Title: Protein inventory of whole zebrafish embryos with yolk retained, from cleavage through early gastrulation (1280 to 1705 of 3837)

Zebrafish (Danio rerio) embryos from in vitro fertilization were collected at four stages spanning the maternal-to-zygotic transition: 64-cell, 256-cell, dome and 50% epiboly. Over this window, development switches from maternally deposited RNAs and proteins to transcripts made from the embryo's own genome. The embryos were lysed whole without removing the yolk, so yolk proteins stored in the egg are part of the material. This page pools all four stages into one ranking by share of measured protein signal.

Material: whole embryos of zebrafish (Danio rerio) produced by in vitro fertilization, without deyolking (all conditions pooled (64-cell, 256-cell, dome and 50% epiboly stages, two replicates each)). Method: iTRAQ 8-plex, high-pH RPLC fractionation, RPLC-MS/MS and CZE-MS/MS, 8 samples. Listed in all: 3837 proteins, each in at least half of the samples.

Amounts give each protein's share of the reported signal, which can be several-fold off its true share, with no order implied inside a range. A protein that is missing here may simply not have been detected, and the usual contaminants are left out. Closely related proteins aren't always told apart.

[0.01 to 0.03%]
A0A0G2KG42; A0A0G2KH95; A0A0G2KSV9; A0A0G2KZE8; A0A0G2L9C0; A0A0R4IAU3; A0A0R4IBG2; A0A0R4IH73; A0A0R4IHT0; A0A0R4ILS8; A0A0R4IM03; A0A0R4INZ8; A0A0R4IVR7; A0A0R4IWM4; A0A140LGC3; A0A2R8Q4U1; A0A2R8QJR2; A0A2R8QK48; A0A2R8QNP6; A0A2R8QR42; A0A2R8RUD8; A0A2R8RZP1; A2BGQ1; A3KQ78.
A3KQS0; A5WVI9; A8DZ59; A8DZG2; Acyl-coenzyme A oxidase (acox1); Kynurenine formamidase (afmid); Alpha-1,3/1,6-mannosyltransferase ALG2 (alg2); Methylthioribulose-1-phosphate dehydratase (apip); Adipocyte plasma membrane-associated protein (apmap); Coatomer subunit delta (arcn1a); ADP-ribosylation factor-like 8A (arl8a); Damage-control phosphatase ARMT1 (armt1); Asparagine synthetase [glutamine-hydrolyzing] (asns); Calcium-transporting ATPase (atp2a2b); ATPase inhibitor A, mitochondrial (atp5if1a); ATP synthase membrane subunit f (atp5mf); H(+)-transporting two-sector ATPase (atp6v1ab); V-type proton ATPase subunit C 1-A (atp6v1c1a); AU RNA-binding protein/enoyl-CoA hydratase (auh); B0S5N7; B0S6Z1; B8JM56; B8JM93; Pre-mRNA-splicing factor SPF27 (bcas2).
Dehydrogenase/reductase SDR family member 6 (bdh2); Biphenyl hydrolase like (bphl); Bromodomain-containing protein 4 (brd4); Transcription factor BTF3 (btf3); Complement component c3b, tandem duplicate 2 (c3b.2); Coiled-coil domain-containing protein 25 (ccdc25); Vacuolar fusion protein CCZ1 homolog (ccz1); MICOS complex subunit mic25a (chchd6a); Chromodomain helicase DNA-binding protein 4b (chd4b); Charged multivesicular body protein 2a (chmp2a); Caseinolytic mitochondrial matrix peptidase chaperone subunit Xa (clpxa); COX assembly mitochondrial protein (cmc1); Protein canopy-1 (cnpy1); Cytochrome c oxidase assembly factor 3 homolog, mitochondrial (coa3a); Cytochrome c oxidase assembly factor 6 (coa6); Atypical kinase COQ8B, mitochondrial (coq8b); Coronin-1C-A (coro1ca); Copine-3 (cpne1); Probable serine carboxypeptidase CPVL (cpvl); Cytokine receptor-like factor 3 (crlf3); Tyrosine-protein kinase (csk); Casein kinase II subunit beta (csnk2b); Cathepsin S, b.1 (ctss2.1); Cullin-3A (cul3a).
Cullin-5 (cul5a); CXXC motif containing zinc binding protein (czib); Dynactin subunit 2 (dctn2); RNA helicase (ddx19a); Probable ATP-dependent RNA helicase DDX46 (ddx46); Exosome complex exonuclease RRP44 (dis3); DnaJ homolog subfamily B member 11 (dnajb11); DnaJ homolog subfamily C member 10 (dnajc10); diphthine methyl ester synthase (dph5); Dolichol-phosphate mannosyltransferase subunit 3 (dpm3); Dynein light chain (dynll2b); E7EYD8; E7FBD5; E7FFL3; E9QCA0; E9QCA9; E9QE30; EGF-containing fibulin extracellular matrix protein 2b (efemp2b); EH domain-containing protein 1 (ehd1b); Translation initiation factor eIF2B subunit delta (eif2b4); Eukaryotic translation initiation factor 3 subunit K (eif3k); Eukaryotic translation initiation factor 4E family member 1c (eif4e1c); DNA excision repair protein ERCC-6-like (ercc6l); Eukaryotic peptide chain release factor subunit 1 (etf1b).
F1Q6A4; F1Q7N2; F1Q7W2; F1Q8H6; F1Q8L0; F1Q9M2; F1QA41; F1QAA0; F1QAF8; F1QBG3; F1QCS2; F1QDJ9; F1QDL0; F1QE62; F1QFD2; F1QGV4; F1QHJ1; F1QHT9; F1QIL6; F1QJ77; F1QJZ6; F1QKT6; F1QLY5; F1QN47.
F1QPU3; F1QQ34; F1QRV6; F1QT47; F1QT65; F1QTF0; F1QTY6; F1QUU3; F1QYZ2; F1R182; F1R1J6; F1R1R1; F1R264; F1R2J2; F1R2W1; F1R4B5; F1R4Q5; F1R5W4; F1R781; F1R852; F1R9X2; F1RBF9; F1RCG2; F1RDQ5.
F1RDQ9; F6NJS4; F8W4R3; FAS-associated factor 1 (faf1); Phenylalanine--tRNA ligase alpha subunit (farsa); NADPH:adrenodoxin oxidoreductase, mitochondrial (fdxr); Fgg protein (fgg); Protein farnesyltransferase/geranylgeranyltransferase type-1 subunit alpha (fnta); Furin (furina); Polypeptide N-acetylgalactosaminyltransferase (galnt7); Glutaryl-CoA dehydrogenase, mitochondrial (gcdha); DNA replication complex GINS protein SLD5 (gins4); Glucosamine-6-phosphate isomerase (gnpda2); Golgi membrane protein 1 (golm1); Uncharacterized protein LOC405758 (gtsf1); E3 ubiquitin-protein ligase (hectd1); Histocompatibility (minor) 13 (hm13); Heterogeneous nuclear ribonucleoprotein H1,-like (hnrnph1l); Heat shock cognate 71 kDa protein (hsp70.3); Iron-sulfur cluster assembly factor IBA57, mitochondrial (iba57); Interleukin enhancer-binding factor 3 homolog (ilf3); Im:7138535 (im:7138535); Inositol-1-monophosphatase (impa1); Isochorismatase domain-containing protein 1 (isoc1).
Integrin beta (itgb1b.2); J3JS14; HN1 protein (jpt1b); Kinesin-like protein (kif2c); Kinetochore localized astrin (SPAG5)-binding protein (knstrn); Uncharacterized LOC103911589 (LOC103911589); Histone H3 (LOC108190746); U6 snRNA-associated Sm-like protein LSm1 (lsm1); LSM7 homolog, U6 small nuclear RNA and mRNA degradation-associated (lsm7); Cation-dependent mannose-6-phosphate receptor (m6pr); Alpha-mannosidase (man2a2); Microtubule-associated protein 1Sa (map1sa); Mitogen-activated protein kinase (mapk3); Malic enzyme (me3); Protein MEMO1 (memo1); Corrinoid adenosyltransferase MMAB (mmab); Large ribosomal subunit protein uL15m (mrpl15); Large ribosomal subunit protein uL3m (mrpl3); Small ribosomal subunit protein mS35 (mrps35); Cytochrome c oxidase subunit 2 (mt-co2); Myotubularin-related protein 9 (mtmr9); N-alpha-acetyltransferase 15, NatA auxiliary subunit a (naa15a); NADH dehydrogenase [ubiquinone] 1 alpha subcomplex subunit 5 (ndufa5); NADH dehydrogenase [ubiquinone] 1 alpha subcomplex subunit 8 (ndufa8).
NADH dehydrogenase [ubiquinone] 1 alpha subcomplex subunit 9, mitochondrial (ndufa9a); NADH dehydrogenase [ubiquinone] 1 beta subcomplex subunit 4 (ndufb4); NADH dehydrogenase [ubiquinone] iron-sulfur protein 5 (ndufs5); RNA-binding protein NOB1 (nob1); NPC intracellular cholesterol transporter 1 precursor (npc1); Nardilysin (nrd1a); tRNA (cytosine(34)-C(5))-methyltransferase (nsun2); Bis(5'-nucleosyl)-tetraphosphatase [asymmetrical] (nudt2); Nuclear pore complex protein (nup107); Nucleoporin 88 (nup88); polynucleotide adenylyltransferase (papolg); PRKC apoptosis WT1 regulator protein (pawr); Lymphokine-activated killer T-cell-originated protein kinase homolog (pbk); Pre-B-cell leukemia homeobox-interacting protein 1b (pbxip1b); Protein pelota homolog (pelo); Phosphoglycerate mutase (pgam1b); Prohibitin (phb2b); 14 kDa phosphohistidine phosphatase (phpt1); Peptidyl-prolyl cis-trans isomerase NIMA-interacting 4 (pin4); NADPH--cytochrome P450 reductase (porb); Serine/threonine-protein phosphatase (ppp1caa); Protein phosphatase 1, regulatory (inhibitor) subunit 2 (ppp1r2); Interferon-inducible double-stranded RNA-dependent protein kinase activator A homolog (prkra); Phosphoribosyl pyrophosphate synthase-associated protein 2 (prpsap2).
Novel protein similar to vertebrate HLA-B associated transcript 2 (BAT2) (prrc2a); Phosphoserine aminotransferase (psat1); Proteasome subunit alpha type (psma4); Proteasome subunit alpha type (psma8); 26S proteasome non-ATPase regulatory subunit 5 (psmd5); Proteasome activator complex subunit 3 (psme3); Pseudouridylate synthase 7 homolog (pus7); Q1L8E2; Q1LY08; Q32PP0; Q5RFW3; Q5RHQ4; Q5SPA1; Q5U3T4; Q6AZ98; Q6GMJ1; Q6P023; Q6ZM53; Q7ZTS8; Q9DEG7; RAB1A, member RAS oncogene family a (rab1aa); Ras-related protein Rab-24 (rab24); Ras-related protein Rab-3 (rab3aa); RAB6A, member RAS oncogene family (rab6a).
small monomeric GTPase (rab8a); Regulator of complement activation group 2 gene 1 (rca2.1); 2-iminobutanoate/2-iminopropanoate deaminase (rida); mRNA cap guanine-N(7) methyltransferase (rnmt); Ribulose-phosphate 3-epimerase (rpe); 60S ribosomal protein L29 (rpl29); Ribosomal protein L37 (rpl37); small monomeric GTPase (sar1b); Protein SCO1 homolog, mitochondrial (sco1); Sterol carrier protein 2 (scp2a); Secernin-3 (scrn3); Vesicle-trafficking protein SEC22b-A (sec22ba); Protein transport protein Sec61 subunit alpha-like 1 (sec61al1); Protein sel-1 homolog 1 (sel1l); Septin (septin10); Small EDRK-rich factor 2 (serf2b); Serpin B6 (serpinb1l3); Branchpoint-bridging protein (sf1); Splicing factor 3A subunit 1 (sf3a1); Splicing factor 3B subunit 2 (sf3b2); Osteoclast-stimulating factor 1 (sh3d21); NEDD8-conjugating enzyme UBC12 (si:ch1073-205c8.4); Si:ch211-188c16.1 (si:ch211-188c16.1); SKI2 homolog, superkiller viralicidic activity 2-like (skic2).
Solute carrier family 25 member 51b (slc25a51b); Serine/threonine-protein phosphatase 4 regulatory subunit 3 (smek1); U1 small nuclear ribonucleoprotein 70 kDa (snrnp70); Small nuclear ribonucleoprotein Sm D3 (snrpd3l); Sperm-associated antigen 7 homolog (spag7); Signal peptidase complex subunit 2 (spcs2); Signal peptidase complex subunit 3 (spcs3); Signal recognition particle subunit SRP68 (srp68); alpha-N-acetylgalactosaminide alpha-2,6-sialyltransferase (st6galnac1.2); ATP-dependent RNA helicase SUPV3L1, mitochondrial (supv3l1); Tax1-binding protein 3 (tax1bp3); TBC1 domain family member 15 (tbc1d17); Threonine aldolase 1 (tha1); Cytotoxic granule associated RNA binding protein TIA1 (tia1); Nucleolysin TIAR (tial1); Mitochondrial import inner membrane translocase subunit TIM50 (timm50); Mitochondrial import inner membrane translocase subunit Tim8 A (timm8a); TIP41-like protein (tiprl); Transmembrane 9 superfamily member (tm9sf4); Transportin 2 (Importin 3, Karyopherin beta 2b) (tnpo2a); Mitochondrial import receptor subunit TOM34 (tomm34); Tpd52 like 2b isoform 2 (tpd52l2b); Transmembrane phosphatase with tensin homology (tpte); TPX2 microtubule nucleation factor (tpx2).
Tumor susceptibility 101b (tsg101b); Tetraspanin (tspan7); Speckle targeted PIP5K1A-regulated poly(A) polymerase (tut1); Ubiquitin-ribosomal protein eL40 fusion protein (uba52); Ubiquitin-like protein 5 (ubl5); Protein unc-45 homolog A (unc45a); Ubiquitin carboxyl-terminal hydrolase 4 (usp4); Vesicle-associated membrane protein 3 (vamp3); Vitelline membrane outer layer 1 homolog b (vmo1b); Vacuolar protein sorting-associated protein 18 homolog (vps18); Protein wntless homolog (wls); Uncharacterized protein LOC556628 precursor (wu:fd14f12); Kinesin-like protein (wu:fi04h04); X1WFL9; Zinc finger CCCH-type-containing 7Bb (zc3h7bb); Neoverrucotoxin subunit alpha (zgc:171679); small monomeric GTPase (zgc:55558); Ester hydrolase C11orf54 homolog (zgc:85789).

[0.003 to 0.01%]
A0A0R4I9Q1; A0A0R4INC9; A0A140LGH8; A0A2R8PV14; A0A2R8PZH8; A0A2R8QAV3; A2BF91; A2BGR9; A8E7G0; A8WIN6; Palmitoyl-protein thioesterase ABHD10, mitochondrial (abhd10b); long-chain-fatty-acid--CoA ligase (acsl3b); AP complex subunit beta (ap1b1); ADP-ribosylation factor (arf5); Arp2/3 complex 34 kDa subunit (arpc2); Histone chaperone asf1b-A (asf1ba); V-type proton ATPase subunit D (atp6v1d); V-type proton ATPase subunit G (atp6v1g1); B0S6A9; B0V123; B8JI00; Metalloendopeptidase (bmp1a); 3'(2'),5'-bisphosphate nucleotidase 1 (bpnt1); Cbx5 protein (cbx5); Ccdc6a protein (ccdc6a); Coiled-coil domain-containing protein 93 (ccdc93); Charged multivesicular body protein 4b (chmp4b); COMM domain-containing 4 (commd4).
Crooked neck-like protein 1 (crnkl1); non-specific serine/threonine protein kinase (csnk2a1); RNA helicase (ddx43); Dihydropyrimidine dehydrogenase [NADP(+)] (dpyd); E7EYA8; E7F1S0; E7F2R9; E7FAQ8; E9QDP2; Peroxisomal bifunctional enzyme (ehhadh); Eukaryotic translation initiation factor 2A (eif2a); Engulfment and Cell motility 1 (Ced-12 homolog, C. elegans) (elmo1); ER membrane protein complex subunit 10 (emc10); Enhancer of rudimentary homolog (erh); F1QC72; F1QEF5; F1QFP1; F1QP17; F1QYI2; F1R6R2; F1R839; F1RAU3; F1RBR0; F6NPA3; Cyclin-G-associated kinase (gak); Non-lysosomal glucosylceramidase (gba2); ADP-ribosylation factor-binding protein GGA1 (gga1); Glutaredoxin 3 (glrx3).
Glutamine synthetase (glulb); Mannose-1-phosphate guanylyltransferase regulatory subunit alpha-A (gmppaa); Golgin A3 (golga3); Protein GOLM2 (golm2); Glycerol-3-phosphate dehydrogenase 1-like protein (gpd1l); COP9 signalosome complex subunit 1 (gps1); Heterogeneous nuclear ribonucleoprotein D-like (hnrnpdl); Heterogeneous nuclear ribonucleoprotein K (hnrnpk); L-lactate dehydrogenase A chain (ldha); Methionine aminopeptidase 1 (metap1); Major facilitator superfamily domain-containing protein 4A (mfsd4a); Protein MIX23 (mix23); Maestro heat-like repeat family member 1 (mroh1); Large ribosomal subunit protein uL18m (mrpl18); Large ribosomal subunit protein mL44 (mrpl44); Small ribosomal subunit protein mS26 (mrps26); ATP-dependent (S)-NAD(P)H-hydrate dehydratase (naxd); Nedd4 family-interacting protein 1 (ndfip1); NADH dehydrogenase [ubiquinone] 1 alpha subcomplex subunit 2 (ndufa2); NADH dehydrogenase [ubiquinone] 1 alpha subcomplex assembly factor 4 (ndufaf4); NEDD1 gamma-tubulin ring complex targeting factor (nedd1); Protein NipSnap homolog 2 (nipsnap2); N-terminal Xaa-Pro-Lys N-methyltransferase 1 (ntmt1); Oxysterol-binding protein (osbpl2b); Putative monooxygenase p33MONOX (p33monox); Pabpn1 protein (pabpn1); Pyridoxal-dependent decarboxylase domain-containing protein 1 (pdxdc1); inorganic diphosphatase (ppa2).
Protein phosphatase 1 regulatory subunit 7 (ppp1r7); Serine/threonine protein phosphatase 2A regulatory subunit (ppp2r5eb); 26S proteasome non-ATPase regulatory subunit 9 (psmd9); Q1L887; Q1L8R2; Q1LYB5; Q6P124; RAB1B, member RAS oncogene family b (rab1bb); Activator 1 subunit 5 (rfc5); 40S ribosomal protein S15 (rps15); Reticulon (rtn4a); Protein transport protein Sec24A isoform X2 (sec24a); Si:ch211-13c6.2 (si:ch211-13c6.2); FILIA-N KH-like domain-containing protein (si:ch73-366l1.5); SKA complex subunit 3 (ska3); Solute carrier family 12 member 9 (slc12a9); Sodium calcium exchanger 1n (slc8a1b); Sorting nexin 12 (snx12); Kunitz-type protease inhibitor 2 precursor (spint2); Serine palmitoyltransferase 1 (sptlc1); Sorcin (sri); Serine/arginine-rich splicing factor 5 (srsf5a); RNA polymerase II subunit A C-terminal domain phosphatase SSU72 (ssu72); E3 ubiquitin-protein ligase CHIP (stub1); Transcription elongation factor SPT5 (supt5h); Transcription elongation factor SPT6 (supt6h); TAF15 RNA polymerase II, TATA box-binding protein (TBP)-associated factor (taf15); Tubulin-specific chaperone E (tbce).
Tropomyosin 1 (alpha) (tpm1); Translin (tsn); Testis-specific protein Y-linked (tspy); Gamma-tubulin complex component 3 (tubgcp3); E3 UFM1-protein ligase 1 (ufl1); Ubiquitin carboxyl-terminal hydrolase 47 (usp47); Uncharacterized protein LOC553698 (zgc:112271); Uncharacterized protein LOC393431 (zgc:63587).